# Arabidopsis thaliana At5g14105 Transmembrane protein

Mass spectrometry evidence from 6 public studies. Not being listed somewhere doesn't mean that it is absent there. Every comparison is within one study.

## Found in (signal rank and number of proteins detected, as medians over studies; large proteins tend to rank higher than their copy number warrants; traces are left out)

root  rank 1700 of 7800 (2 studies, 1600 to 1800)
mature pollen  rank 1200 of 3700 (1 study)
dry seed  rank 1400 of 2800 (1 study)
cell suspension culture  rank 2400 of 4800 (1 study)
seed  rank 3100 of 7800 (1 study)